**ACSF2 (Medium-chain acyl-CoA ligase ACSF2, mitochondrial), Equus caballus [A0A3Q2KMW6]**

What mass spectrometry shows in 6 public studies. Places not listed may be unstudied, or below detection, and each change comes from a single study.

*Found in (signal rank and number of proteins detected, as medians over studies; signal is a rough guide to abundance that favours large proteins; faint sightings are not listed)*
left ventricle: rank 260 of 3600 (2 studies, 240 to 270)
right ventricle: rank 320 of 4600 (1 study)
right atrium: rank 330 of 3900 (2 studies, 300 to 350)
left atrium: rank 350 of 3100 (3 studies, 250 to 570)
uterine fluid: rank 190 of 360 (1 study)
superficial digital flexor tendon: rank 1400 of 4600 (1 study)
common digital extensor tendon: rank 1500 of 3800 (1 study)
deep digital flexor tendon: rank 1700 of 3900 (1 study)
endometrium: rank 1300 of 2000 (1 study)